== kdsC – 3-deoxy-D-manno-octulosonate 8-phosphate phosphatase KdsC, Escherichia coli ==

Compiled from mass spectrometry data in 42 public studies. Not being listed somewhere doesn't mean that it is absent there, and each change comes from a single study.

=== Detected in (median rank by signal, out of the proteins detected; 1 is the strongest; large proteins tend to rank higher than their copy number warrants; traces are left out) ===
• cultured cells: rank 910 of 1900 (38 studies, middle half 770 to 1200)
• cultured cells (Escherichia coli with Escherichia virus T7): rank 1100 of 2700 (1 study)
• cultured cells (Escherichia coli with Escherichia phage hildybeyeler): rank 1100 of 2400 (1 study)
• cultured cells (Escherichia coli with Eggerthella lenta): rank 860 of 1300 (1 study)
• biofilm: rank 1400 of 2200 (2 studies, 1200 to 1500)

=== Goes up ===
• tusA deletion vs wild type, in Escherichia coli BW25113 cells grown anaerobically in LB with nitrate: 1.5× (n=3)